Title: NCA3 (Beta-glucosidase-like protein NCA3, mitochondrial) in Saccharomyces cerevisiae [P46955]

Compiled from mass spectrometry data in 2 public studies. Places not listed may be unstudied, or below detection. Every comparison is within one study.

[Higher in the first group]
- 37 °C vs 23 °C in wild type, in mitochondria isolated from Saccharomyces cerevisiae YPH499 cells: quantified only in WT 37 °C (n=4)

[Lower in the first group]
- pho81 deletion vs wild type, both under phosphate starvation, in Saccharomyces cerevisiae W303-derived yeast cells: 1.6-fold (n=3)
- atg13 pho81 double deletion vs wild type, both under phosphate starvation, in Saccharomyces cerevisiae W303-derived yeast cells: 1.6-fold (n=3)